# AIFM1 (Apoptosis inducing factor mitochondria associated 1), Bos taurus [E1BJA2]

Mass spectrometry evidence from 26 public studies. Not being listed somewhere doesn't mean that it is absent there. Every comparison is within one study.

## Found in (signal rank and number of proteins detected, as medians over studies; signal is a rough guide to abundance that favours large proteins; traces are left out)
embryo | rank 68 of 1700 (1 study)
4-6 cell embryo | rank 110 of 1600 (1 study)
8-12 cell embryo | rank 130 of 1600 (1 study)
kidney | rank 240 of 5200 (1 study)
rumen epithelium | rank 430 of 3000 (1 study)
MDBK cells | rank 470 of 3100 (1 study)
blastocyst | rank 400 of 2200 (2 studies, 260 to 540)
testis | rank 570 of 4400 (1 study)
MDBK cells (Bos taurus with Caprine alphaherpesvirus 1) | rank 520 of 3100 (1 study)
cumulus cells | rank 500 of 2100 (1 study)
granulosa cells | rank 730 of 4100 (1 study)
myoblasts | rank 820 of 4800 (1 study)
longissimus thoracis muscle | rank 290 of 600 (1 study)
arcuate nucleus | rank 840 of 4300 (1 study)
corpus luteum | rank 550 of 1700 (1 study)
oocytes | rank 410 of 840 (1 study)
peripheral blood lymphocytes | rank 720 of 1900 (1 study)
skeletal muscle | rank 540 of 940 (1 study)
anterior pituitary | rank 1100 of 3800 (1 study)
milk somatic cells | rank 760 of 1500 (1 study)
endometrial epithelial cells | rank 920 of 1700 (1 study)
cerebral cortex | rank 780 of 1200 (1 study)
sperm | rank 1200 of 2500 (1 study)
submandibular gland | rank 1800 of 3100 (1 study)

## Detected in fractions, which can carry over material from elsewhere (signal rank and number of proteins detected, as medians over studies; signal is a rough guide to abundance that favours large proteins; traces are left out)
heart, mitochondria | rank 34 of 3500 (1 study)
liver, membranes | rank 160 of 1000 (1 study)
rod outer segments, membranes | rank 690 of 2900 (1 study)

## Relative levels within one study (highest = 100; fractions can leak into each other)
oviduct decellularized extracellular matrix 100, endometrium decellularized extracellular matrix 83, ovarian cortex decellularized extracellular matrix 76, ovarian medulla decellularized extracellular matrix 40

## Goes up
estrous cycle day 8-12 vs day 5-7 [corpus luteum of German Fleckvieh dairy cows]: 1.5x (n=8)
conventional differentiation medium vs undifferentiated myoblasts in myoblast medium [primary bovine myoblast lines derived from skeletal muscle and expanded in culture]: 1.4x (n=2)

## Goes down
blastocyst vs 8-12 cell stage [pools of 4 in vivo-developed embryos from Holstein donor cows]: 2x (n=4)

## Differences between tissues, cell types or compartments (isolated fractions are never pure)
ovarian cortex vs ovarian medulla [Bos taurus decellularized extracellular matrix]: 1.9x higher (n=10)